Title: Os01g0328700, Dihydrolipoyl dehydrogenase in Oryza sativa

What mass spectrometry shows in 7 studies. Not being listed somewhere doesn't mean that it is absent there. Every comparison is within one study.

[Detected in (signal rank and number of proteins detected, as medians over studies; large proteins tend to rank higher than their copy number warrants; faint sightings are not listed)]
* seedling  no. 52 of 4200 (1 study)
* cultured cells  no. 52 of 1900 (1 study)
* leaf  no. 200 of 7700 (4 studies, 38 to 780)
* seed  no. 350 of 6000 (1 study)

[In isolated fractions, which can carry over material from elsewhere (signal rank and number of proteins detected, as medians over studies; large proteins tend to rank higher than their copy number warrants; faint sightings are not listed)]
* chloroplasts, membranes  no. 120 of 440 (1 study)